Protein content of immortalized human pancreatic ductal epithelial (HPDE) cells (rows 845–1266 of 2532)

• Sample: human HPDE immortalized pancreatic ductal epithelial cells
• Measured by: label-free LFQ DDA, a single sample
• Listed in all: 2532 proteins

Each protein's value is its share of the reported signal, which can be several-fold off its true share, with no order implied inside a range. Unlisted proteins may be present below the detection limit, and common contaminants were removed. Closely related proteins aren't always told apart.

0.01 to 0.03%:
gene,name
ABCF1,ATP-binding cassette sub-family F member 1
ACACA,Acetyl-CoA carboxylase 1
ACIN1,Apoptotic chromatin condensation inducer in the nucleus
ACOT9,"Acyl-coenzyme A thioesterase 9, mitochondrial"
ACP1,Low molecular weight phosphotyrosine protein phosphatase
ACTL6A,Actin-like protein 6A
ADAR,Double-stranded RNA-specific adenosine deaminase
ADSS2,Adenylosuccinate synthetase isozyme 2
AGPS,"Alkyldihydroxyacetonephosphate synthase, peroxisomal"
AIFM1,"Apoptosis-inducing factor 1, mitochondrial"
AKR1A1,Aldo-keto reductase family 1 member A1
ALDH18A1,Delta-1-pyrroline-5-carboxylate synthase
AP2A1,AP-2 complex subunit alpha-1
API5,Apoptosis inhibitor 5
APMAP,Adipocyte plasma membrane-associated protein
AREG,Amphiregulin
ARF4,ADP-ribosylation factor 4
ARHGAP1,Rho GTPase-activating protein 1
ARPC5,Actin-related protein 2/3 complex subunit 5
ATAD3A,ATPase family AAA domain-containing protein 3A
ATL3,Atlastin-3
ATP5PB,"ATP synthase peripheral stalk subunit b, mitochondrial"
ATP5PD,"ATP synthase peripheral stalk subunit d, mitochondrial"
ATP5PF,"ATP synthase peripheral stalk subunit F6, mitochondrial"
ATP6V1B2,"V-type proton ATPase subunit B, brain isoform"
B2M,Beta-2-microglobulin
BAG6,Large proline-rich protein BAG6
BAIAP2,BAR/IMD domain-containing adapter protein 2
BCLAF1,Bcl-2-associated transcription factor 1
BRIX1,Ribosome biogenesis protein BRX1 homolog
BUB3,Mitotic checkpoint protein BUB3
CAB39,Calcium-binding protein 39
CCN1,CCN family member 1
CD9,CD9 antigen
CDK4,Cyclin-dependent kinase 4
CHCHD3,MICOS complex subunit MIC19
CHMP4B,Charged multivesicular body protein 4b
CHORDC1,Cysteine and histidine-rich domain-containing protein 1
CLTA,Clathrin light chain A
CNN3,Calponin-3
CNPY2,Protein canopy homolog 2
COLGALT1,Procollagen galactosyltransferase 1
COPE,Coatomer subunit epsilon
COPS3,COP9 signalosome complex subunit 3
CORO1B,Coronin-1B
COX5B,"Cytochrome c oxidase subunit 5B, mitochondrial"
CPNE1,Copine-1
CRIP2,Cysteine-rich protein 2
CRYZ,Quinone oxidoreductase
CTSC,Dipeptidyl peptidase 1
DBNL,Drebrin-like protein
DDOST,Dolichyl-diphosphooligosaccharide--protein glycosyltransferase 48 kDa subunit
DDT/DDTL,D-dopachrome decarboxylase
DECR1,"2,4-dienoyl-CoA reductase [(3E)-enoyl-CoA-producing], mitochondrial"
DENR,Density-regulated protein
DKC1,H/ACA ribonucleoprotein complex subunit DKC1
DLST,"Dihydrolipoyllysine-residue succinyltransferase component of 2-oxoglutarate dehydrogenase complex, mitochondrial"
DNAJB1,DnaJ homolog subfamily B member 1
DNAJB11,DnaJ homolog subfamily B member 11
DNAJC8,DnaJ homolog subfamily C member 8
DNAJC9,DnaJ homolog subfamily C member 9
DNM1L,Dynamin-1-like protein
DPP3,Dipeptidyl peptidase 3
DSG2,Desmoglein-2
DTYMK,Thymidylate kinase
EHD4,EH domain-containing protein 4
EIF1,Eukaryotic translation initiation factor 1
EIF2A,Eukaryotic translation initiation factor 2A
EIF2AK2,"Interferon-induced, double-stranded RNA-activated protein kinase"
EIF3J,Eukaryotic translation initiation factor 3 subunit J
EIF4E,Eukaryotic translation initiation factor 4E
EMD,Emerin
ENAH,Protein enabled homolog
EPCAM,Epithelial cell adhesion molecule
EPPK1,Epiplakin
ESD,S-formylglutathione hydrolase
ETHE1,"Persulfide dioxygenase ETHE1, mitochondrial"
FARSA,Phenylalanine--tRNA ligase alpha subunit
FEN1,Flap endonuclease 1
FXR1,RNA-binding protein FXR1
GDI1,Rab GDP dissociation inhibitor alpha
GLG1,Golgi apparatus protein 1
GLOD4,Glyoxalase domain-containing protein 4
GNPDA1,Glucosamine-6-phosphate deaminase 1
GPD2,"Glycerol-3-phosphate dehydrogenase, mitochondrial"
GTF2I,General transcription factor II-I
HADH,"Hydroxyacyl-coenzyme A dehydrogenase, mitochondrial"
HDAC1,Histone deacetylase 1
HMOX2,Heme oxygenase 2
HUWE1,E3 ubiquitin-protein ligase HUWE1
IARS2,"Isoleucine--tRNA ligase, mitochondrial"
IFI16,Gamma-interferon-inducible protein 16
IFIT3,Interferon-induced protein with tetratricopeptide repeats 3
IGF2R,Cation-independent mannose-6-phosphate receptor
ITGA3,Integrin alpha-3
ITPA,Inosine triphosphate pyrophosphatase
KPNA4,Importin subunit alpha-3
LETM1,Mitochondrial proton/calcium exchanger protein
LGALS3BP,Galectin-3-binding protein
LMAN2,Vesicular integral-membrane protein VIP36
LRRC47,Leucine-rich repeat-containing protein 47
LYPLA1,Acyl-protein thioesterase 1
MAGOH,Protein mago nashi homolog
MANF,Mesencephalic astrocyte-derived neurotrophic factor
MAP2K2,Dual specificity mitogen-activated protein kinase kinase 2
MAT2B,Methionine adenosyltransferase 2 subunit beta
MCM5,DNA replication licensing factor MCM5
MCTS1,Malignant T-cell-amplified sequence 1
METAP1,Methionine aminopeptidase 1
MYO1C,Unconventional myosin-Ic
NAP1L4,Nucleosome assembly protein 1-like 4
NAXE,NAD(P)H-hydrate epimerase
NCBP1,Nuclear cap-binding protein subunit 1
NDUFS1,"NADH-ubiquinone oxidoreductase 75 kDa subunit, mitochondrial"
NEDD8,Ubiquitin-like protein NEDD8
NIBAN2,Protein Niban 2
NMT1,Glycylpeptide N-tetradecanoyltransferase 1
NOL6,Nucleolar protein 6
NOP2,28S rRNA (cytosine(4447)-C(5))-methyltransferase
NUCB1,Nucleobindin-1
NUDT21,Cleavage and polyadenylation specificity factor subunit 5
NUDT5,ADP-sugar pyrophosphatase
NUP93,Nuclear pore complex protein Nup93
PAFAH1B2,Platelet-activating factor acetylhydrolase IB subunit alpha2
PAFAH1B3,Platelet-activating factor acetylhydrolase IB subunit alpha1
PALM2AKAP2,PALM2-AKAP2 fusion protein
PDAP1,28 kDa heat- and acid-stable phosphoprotein
PDXK,Pyridoxal kinase
PFDN1,Prefoldin subunit 1
PFDN6,Prefoldin subunit 6
PFN2,Profilin-2
PGAM5,"Serine/threonine-protein phosphatase PGAM5, mitochondrial"
POFUT1,GDP-fucose protein O-fucosyltransferase 1
PPA2,"Inorganic pyrophosphatase 2, mitochondrial"
PPIH,Peptidyl-prolyl cis-trans isomerase H
PPM1G,Protein phosphatase 1G
PPP1CB,Serine/threonine-protein phosphatase PP1-beta catalytic subunit
PPP1R14B,Protein phosphatase 1 regulatory subunit 14B
PRKAR1A,cAMP-dependent protein kinase type I-alpha regulatory subunit
PRRC2C,Protein PRRC2C
PSMB3,Proteasome subunit beta type-3
PSMB7,Proteasome subunit beta type-7
PSMD5,26S proteasome non-ATPase regulatory subunit 5
PSMD6,26S proteasome non-ATPase regulatory subunit 6
PSMD7,26S proteasome non-ATPase regulatory subunit 7
PSME3,Proteasome activator complex subunit 3
PUF60,Poly(U)-binding-splicing factor PUF60
RAB10,Ras-related protein Rab-10
RAB14,Ras-related protein Rab-14
RAB1B,Ras-related protein Rab-1B
RAB5C,Ras-related protein Rab-5C
RAE1,mRNA export factor RAE1
RANGAP1,Ran GTPase-activating protein 1
RBM25,RNA-binding protein 25
RDX,Radixin
RHOG,Rho-related GTP-binding protein RhoG
RPA1,Replication protein A 70 kDa DNA-binding subunit
RPL39P5/RPL39,Putative ribosomal protein eL39-like 5
RTRAF,"RNA transcription, translation and transport factor protein"
SAE1,SUMO-activating enzyme subunit 1
SARS1,"Serine--tRNA ligase, cytoplasmic"
SCAMP1,Secretory carrier-associated membrane protein 1
SCP2,Sterol carrier protein 2
SDHB,"Succinate dehydrogenase [ubiquinone] iron-sulfur subunit, mitochondrial"
SEC13,Protein SEC13 homolog
SF1,Splicing factor 1
SF3A3,Splicing factor 3A subunit 3
SFXN1,Sideroflexin-1
SGTA,Small glutamine-rich tetratricopeptide repeat-containing protein alpha
SH3GL1,Endophilin-A2
SKP1,S-phase kinase-associated protein 1
SLC16A1,Monocarboxylate transporter 1
SLC1A5,Neutral amino acid transporter B(0)
SLC25A1,"Tricarboxylate transport protein, mitochondrial"
SLC25A6,ADP/ATP translocase 3
SLC2A1,"Solute carrier family 2, facilitated glucose transporter member 1"
SLK,STE20-like serine/threonine-protein kinase
SMC1A,Structural maintenance of chromosomes protein 1A
SMC4,Structural maintenance of chromosomes protein 4
SMS,Spermine synthase
SNRNP40,U5 small nuclear ribonucleoprotein 40 kDa protein
SNRPA,U1 small nuclear ribonucleoprotein A
SNRPA1,U2 small nuclear ribonucleoprotein A'
SNRPD3,Small nuclear ribonucleoprotein Sm D3
SPAG9,C-Jun-amino-terminal kinase-interacting protein 4
SRP72,Signal recognition particle subunit SRP72
SRPK1,SRSF protein kinase 1
SRSF9,Serine/arginine-rich splicing factor 9
STK24,Serine/threonine-protein kinase 24
SUMO1,Small ubiquitin-related modifier 1
TAF15,TATA-binding protein-associated factor 2N
TARDBP,TAR DNA-binding protein 43
THOP1,Thimet oligopeptidase
TIMM13,Mitochondrial import inner membrane translocase subunit Tim13
TMED10,Transmembrane emp24 domain-containing protein 10
TMED9,Transmembrane emp24 domain-containing protein 9
TMOD3,Tropomodulin-3
TNS4,Tensin-4
TOMM34,Mitochondrial import receptor subunit TOM34
TUBB3,Tubulin beta-3 chain
TWF1,Twinfilin-1
TXNRD1,"Thioredoxin reductase 1, cytoplasmic"
UBA2,SUMO-activating enzyme subunit 2
UBE2K,Ubiquitin-conjugating enzyme E2 K
UBE2M,NEDD8-conjugating enzyme Ubc12
UBQLN1,Ubiquilin-1
UBR4,E3 ubiquitin-protein ligase UBR4
VAPB,Vesicle-associated membrane protein-associated protein B/C
VBP1,Prefoldin subunit 3
VDAC3,Non-selective voltage-gated ion channel VDAC3
VPS26A,Vacuolar protein sorting-associated protein 26A
VPS29,Vacuolar protein sorting-associated protein 29
VPS4B,Vacuolar protein sorting-associated protein 4B
WDR77,Methylosome protein WDR77
XRN2,5'-3' exoribonuclease 2
ZC3HAV1,Zinc finger CCCH-type antiviral protein 1

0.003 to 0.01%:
symbol,protein name
AASDHPPT,L-aminoadipate-semialdehyde dehydrogenase-phosphopantetheinyl transferase
ABCF2,ATP-binding cassette sub-family F member 2
ACAA2,"3-ketoacyl-CoA thiolase, mitochondrial"
ACO1,Cytoplasmic aconitate hydratase
ADISSP,Adipose-secreted signaling protein
ADRM1,Proteasomal ubiquitin receptor ADRM1
ADSL,Adenylosuccinate lyase
AIMP2,Aminoacyl tRNA synthase complex-interacting multifunctional protein 2
AK1,Adenylate kinase isoenzyme 1
AK4,"Adenylate kinase 4, mitochondrial"
ALCAM,CD166 antigen
ALDH9A1,4-trimethylaminobutyraldehyde dehydrogenase
ALDOC,Fructose-bisphosphate aldolase C
AP2M1,AP-2 complex subunit mu
AP3D1,AP-3 complex subunit delta-1
APEH,Acylamino-acid-releasing enzyme
ARPC4,Actin-related protein 2/3 complex subunit 4
ATOX1,Copper transport protein ATOX1
ATXN10,Ataxin-10
BCAT2,"Branched-chain-amino-acid aminotransferase, mitochondrial"
BCCIP,BRCA2 and CDKN1A-interacting protein
BZW2,eIF5-mimic protein 1
CARS1,"Cysteine--tRNA ligase, cytoplasmic"
CBX5,Chromobox protein homolog 5
CCDC47,PAT complex subunit CCDC47
CD2AP,CD2-associated protein
CHCHD2/CHCHD2P9,Coiled-coil-helix-coiled-coil-helix domain-containing protein 2
CIAPIN1,Anamorsin
CKAP5,Cytoskeleton-associated protein 5
CLINT1,Clathrin interactor 1
COPS2,COP9 signalosome complex subunit 2
COPS5,COP9 signalosome complex subunit 5
COPS6,COP9 signalosome complex subunit 6
COPZ1,Coatomer subunit zeta-1
CPSF6,Cleavage and polyadenylation specificity factor subunit 6
CSRP2,Cysteine and glycine-rich protein 2
CSTF1,Cleavage stimulation factor subunit 1
CTBP1,C-terminal-binding protein 1
CTSZ,Cathepsin Z
CYC1,"Cytochrome c1, heme protein, mitochondrial"
CYFIP1,Cytoplasmic FMR1-interacting protein 1
CYRIB,CYFIP-related Rac1 interactor B
DCTD,Deoxycytidylate deaminase
DDX18,ATP-dependent RNA helicase DDX18
DDX19A,ATP-dependent RNA helicase DDX19A
DDX27,Probable ATP-dependent RNA helicase DDX27
DDX42,ATP-dependent RNA helicase DDX42
DDX46,Probable ATP-dependent RNA helicase DDX46
DHCR24,Delta(24)-sterol reductase
DNAJC7,DnaJ homolog subfamily C member 7
DNM2,Dynamin-2
DNPEP,Aspartyl aminopeptidase
DRG1,Developmentally-regulated GTP-binding protein 1
EDC4,Enhancer of mRNA-decapping protein 4
EDF1,Endothelial differentiation-related factor 1
EFHD2,EF-hand domain-containing protein D2
EFNB1,Ephrin-B1
EPS8L2,Epidermal growth factor receptor kinase substrate 8-like protein 2
ERLIN2,Erlin-2
FAM50A,Protein FAM50A
FERMT1,Fermitin family homolog 1
FLII,Protein flightless-1 homolog
FST,Follistatin
FTH1,Ferritin heavy chain
FTSJ3,pre-rRNA 2'-O-ribose RNA methyltransferase FTSJ3
GCLC,Glutamate--cysteine ligase catalytic subunit
GET3,ATPase GET3
GMFB,Glia maturation factor beta
GNAI3,Guanine nucleotide-binding protein G(i) subunit alpha-3
GNAS,Guanine nucleotide-binding protein G(s) subunit alpha isoforms short
GNPNAT1,Glucosamine 6-phosphate N-acetyltransferase
GPS1,COP9 signalosome complex subunit 1
GRB2,Growth factor receptor-bound protein 2
GRHPR,Glyoxylate reductase/hydroxypyruvate reductase
GSDME,Gasdermin-E
GSTK1,Glutathione S-transferase kappa 1
HAT1,Histone acetyltransferase type B catalytic subunit
HCFC1,Host cell factor 1
HK2,Hexokinase-2
HSPBP1,Hsp70-binding protein 1
IDH3A,"Isocitrate dehydrogenase [NAD] subunit alpha, mitochondrial"
IFIT1,Antiviral innate immune response effector IFIT1
INF2,Inverted formin-2
KPNA6/KPNA5,Importin subunit alpha-7
LAMB1,Laminin subunit beta-1
LAMP2,Lysosome-associated membrane glycoprotein 2
LARP1,La-related protein 1
LRPAP1,Alpha-2-macroglobulin receptor-associated protein
LSM3,U6 snRNA-associated Sm-like protein LSm3
LSM6,U6 snRNA-associated Sm-like protein LSm6
M6PR,Cation-dependent mannose-6-phosphate receptor
MCCC2,"Methylcrotonoyl-CoA carboxylase beta chain, mitochondrial"
MRTO4,mRNA turnover protein 4 homolog
MTREX,Exosome RNA helicase MTR4
MYDGF,Myeloid-derived growth factor
MYH14,Myosin-14
NCAPD2,Condensin complex subunit 1
NDUFA5,NADH dehydrogenase [ubiquinone] 1 alpha subcomplex subunit 5
NDUFA8,NADH dehydrogenase [ubiquinone] 1 alpha subcomplex subunit 8
NIP7,60S ribosome subunit biogenesis protein NIP7 homolog
NIT2,Omega-amidase NIT2
NOMO2/NOMO3,BOS complex subunit NOMO2
NPM3,Nucleoplasmin-3
NSDHL,"Sterol-4-alpha-carboxylate 3-dehydrogenase, decarboxylating"
NUP153,Nuclear pore complex protein Nup153
OPA1,"Dynamin-like GTPase OPA1, mitochondrial"
OSBP,Oxysterol-binding protein 1
PABPN1/BCL2L2,Polyadenylate-binding protein 2
PAWR,PRKC apoptosis WT1 regulator protein
PCNP,PEST proteolytic signal-containing nuclear protein
PDCD11,Protein RRP5 homolog
PDHA1,"Pyruvate dehydrogenase E1 component subunit alpha, somatic form, mitochondrial"
PDHB,"Pyruvate dehydrogenase E1 component subunit beta, mitochondrial"
PDLIM2,PDZ and LIM domain protein 2
PELP1,"Proline-, glutamic acid- and leucine-rich protein 1"
PES1,Pescadillo homolog
PFDN5,Prefoldin subunit 5
PFKL,"ATP-dependent 6-phosphofructokinase, liver type"
PGLS,6-phosphogluconolactonase
PHF6,PHD finger protein 6
PITPNB,Phosphatidylinositol transfer protein beta isoform
PKP2,Plakophilin-2
PMPCA,Mitochondrial-processing peptidase subunit alpha
PNN,Pinin
PNPO,Pyridoxine-5'-phosphate oxidase
PNPT1,"Polyribonucleotide nucleotidyltransferase 1, mitochondrial"
POLR2B,DNA-directed RNA polymerase II subunit RPB2
PPAT,Amidophosphoribosyltransferase
PPP1R12A,Protein phosphatase 1 regulatory subunit 12A
PREP,Prolyl endopeptidase
PRPF4,U4/U6 small nuclear ribonucleoprotein Prp4
PRPF6,Pre-mRNA-processing factor 6
PSMD10,26S proteasome non-ATPase regulatory subunit 10
PSMD14,26S proteasome non-ATPase regulatory subunit 14
PSMD8,26S proteasome non-ATPase regulatory subunit 8
PSMD9,26S proteasome non-ATPase regulatory subunit 9
PSMF1,Proteasome inhibitor PI31 subunit
PTPN11,Tyrosine-protein phosphatase non-receptor type 11
PTPRF,Receptor-type tyrosine-protein phosphatase F
QDPR,Dihydropteridine reductase
RAD50,DNA repair protein RAD50
RAP1GDS1,Rap1 GTPase-GDP dissociation stimulator 1
RBM12,RNA-binding protein 12
RBM4,RNA-binding protein 4
RBM8A,RNA-binding protein 8A
REXO2,"Oligoribonuclease, mitochondrial"
RPA3,Replication protein A 14 kDa subunit
RPRD1B,Regulation of nuclear pre-mRNA domain-containing protein 1B
RRM1,Ribonucleoside-diphosphate reductase large subunit
RRP12,RRP12-like protein
RRP1B,Ribosomal RNA processing protein 1 homolog B
S100A13,Protein S100-A13
SAR1A,Small COPII coat GTPase SAR1A
SCFD1,Sec1 family domain-containing protein 1
SDCBP,Syntenin-1
SEC23A,Protein transport protein Sec23A
SEC23B,Protein transport protein Sec23B
SEC24C,Protein transport protein Sec24C
SEC31A,Protein transport protein Sec31A
SEPTIN10,Septin-10
SLC16A3,Monocarboxylate transporter 4
SMARCA5,SWI/SNF-related matrix-associated actin-dependent regulator of chromatin subfamily A member 5
SMC2,Structural maintenance of chromosomes protein 2
SMC3,Structural maintenance of chromosomes protein 3
SMCHD1,Structural maintenance of chromosomes flexible hinge domain-containing protein 1
SMU1,WD40 repeat-containing protein SMU1
SNRPG/SNRPGP15,Small nuclear ribonucleoprotein G
SNX3,Sorting nexin-3
SNX6,Sorting nexin-6
SPCS1,Signal peptidase complex subunit 1
SPINT2,Kunitz-type protease inhibitor 2
SRP68,Signal recognition particle subunit SRP68
SRXN1,Sulfiredoxin-1
TAX1BP3,Tax1-binding protein 3
TCERG1,Transcription elongation regulator 1
TECR,Very-long-chain enoyl-CoA reductase
TIMM44,Mitochondrial import inner membrane translocase subunit TIM44
TIMM50,Mitochondrial import inner membrane translocase subunit TIM50
TMEM33,Transmembrane protein 33
TMX1,Thioredoxin-related transmembrane protein 1
TOMM22,Mitochondrial import receptor subunit TOM22 homolog
TOMM40,Mitochondrial import receptor subunit TOM40 homolog
TOMM70,Mitochondrial import receptor subunit TOM70
TPM2,Tropomyosin beta chain
TPP2,Tripeptidyl-peptidase 2
TRA2B,Transformer-2 protein homolog beta
TRIM16,Tripartite motif-containing protein 16
TRIP13,Pachytene checkpoint protein 2 homolog
TTC1,Tetratricopeptide repeat protein 1
TXLNA,Alpha-taxilin
UAP1,UDP-N-acetylhexosamine pyrophosphorylase
UBE2C,Ubiquitin-conjugating enzyme E2 C
UCHL1,Ubiquitin carboxyl-terminal hydrolase isozyme L1
UCHL5,Ubiquitin carboxyl-terminal hydrolase isozyme L5
UGGT1,UDP-glucose:glycoprotein glucosyltransferase 1
UMPS,Uridine 5'-monophosphate synthase
USP7,Ubiquitin carboxyl-terminal hydrolase 7
WDR12,Ribosome biogenesis protein WDR12
WDR43,WD repeat-containing protein 43
XPNPEP1,Xaa-Pro aminopeptidase 1
YAP1,Transcriptional coactivator YAP1
YTHDF2,YTH domain-containing family protein 2
YTHDF3,YTH domain-containing family protein 3
ZC3H15,Zinc finger CCCH domain-containing protein 15
ZNF185,Zinc finger protein 185
ZNRD2,Protein ZNRD2